BT_3849, Organic solvent tolerance-like N-terminal domain-containing protein in Bacteroides thetaiotaomicron [Q8A122]

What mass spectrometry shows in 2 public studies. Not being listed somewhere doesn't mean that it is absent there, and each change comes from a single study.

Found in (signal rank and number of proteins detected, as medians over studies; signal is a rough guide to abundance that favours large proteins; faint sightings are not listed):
* cultured cells: #940 of 2000 (1 study)
* cultured cells (Bacteroides thetaiotaomicron with Agathobacter rectalis): #970 of 2000 (1 study)

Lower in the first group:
* whole cells of Bacteroides thetaiotaomicron VPI-5482 | ppGpp0 in rokA deletion vs rokA deletion alone | 1.7x (n=5)